**NP_001177156.1 NHP2-like protein 1, Sus scrofa**

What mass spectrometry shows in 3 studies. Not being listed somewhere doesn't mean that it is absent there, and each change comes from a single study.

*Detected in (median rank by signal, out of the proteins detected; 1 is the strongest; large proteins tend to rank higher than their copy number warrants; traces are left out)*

muscle satellite cells; rank 390 of 2700 (1 study)
skeletal muscle; rank 1300 of 2100 (1 study)

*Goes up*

DMD exon 52 deletion vs wild type, younger than 1 week — skeletal muscle of domestic pigs — 1.6× (n=4)